## Oxygen-independent Coproporphyrinogen III oxidase family protein (PP_3781) in Pseudomonas putida [Q88GE3]

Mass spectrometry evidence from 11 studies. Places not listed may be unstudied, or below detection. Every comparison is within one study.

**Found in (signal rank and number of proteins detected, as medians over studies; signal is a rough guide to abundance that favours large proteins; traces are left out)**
- cultured cells	no. 370 of 1900 (10 studies, middle half 160 to 700)

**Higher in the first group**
- CRISPRi PP_0368+PP_0751+PP_4189 vs control strain [Pseudomonas putida KT2440 CRISPRi strains engineered for isoprenol production]: 8.5× (n=3)
- CRISPRi PP_0751+PP_0815+PP_4189 vs control strain [Pseudomonas putida KT2440 CRISPRi strains engineered for isoprenol production]: 8.7× (n=3)
- CRISPRi PP_0812+PP_0813+PP_4189 vs control strain [Pseudomonas putida KT2440 CRISPRi strains engineered for isoprenol production]: 5.7× (n=3)
- CRISPRi PP_0814+PP_0815+PP_1506 vs control strain [Pseudomonas putida KT2440 CRISPRi strains engineered for isoprenol production]: 16× (n=3)
- 0.5 uM PQQ vs DMSO, start-phase culture [Pseudomonas putida KT2440 cells]: 2.1× (n=4)
- 50 uM PQQ vs DMSO, start-phase culture [Pseudomonas putida KT2440 cells]: 3.2× (n=4)

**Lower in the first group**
- L-malate added to D-alanine vs D-alanine alone [engineered Pseudomonas putida KT2440 strain grown in M9 minimal medium]: 22× (n=3)
- acetate vs glucose as carbon source [Pseudomonas putida KT2440 wild-type strain cultures]: 22× (n=3)
- glucose with acetate vs glucose alone [Pseudomonas putida KT2440 wild-type strain cultures]: 1.9× (n=3)
- evolved strain LSM1 vs parental strain JE3692, both in glucose minimal medium [cells of engineered Pseudomonas putida KT2440 strains]: 33× (n=4)
- evolved strain LSM1 vs parental strain JE3692, both in high sugar mixture medium [cells of engineered Pseudomonas putida KT2440 strains]: quantified only in Parental sugar mix (n=4)
- 24 h vs 8 h in deepwell plates [Pseudomonas putida KT2440 engineered strain 2595]: 15× (n=3)
- 48 h vs 8 h in deepwell plates [Pseudomonas putida KT2440 engineered strain 2595]: 19× (n=3)
- 24 h vs 8 h in tubes [Pseudomonas putida KT2440 engineered strain 2595]: 2.6× (n=3)
- 48 h vs 8 h in tubes [Pseudomonas putida KT2440 engineered strain 2595]: 17× (n=3)
- acetate vs glucose as sole carbon source [rhamnolipid-producing Pseudomonas putida JAG1 (KT2440 derivative) cells grown in M9 mineral medium]: 420× (n=5)
- acetate-evolved clone vs parental strain, both grown in 100 mM acetate [genome-reduced Pseudomonas putida KT2440 SEM1.4 cells grown on acetate minimal medium]: quantified only in Parental (n=4)
- gacA E197K and fabB L77P double mutant vs parental strain, both grown in 100 mM acetate [genome-reduced Pseudomonas putida KT2440 SEM1.4 cells grown on acetate minimal medium]: quantified only in Parental (n=4)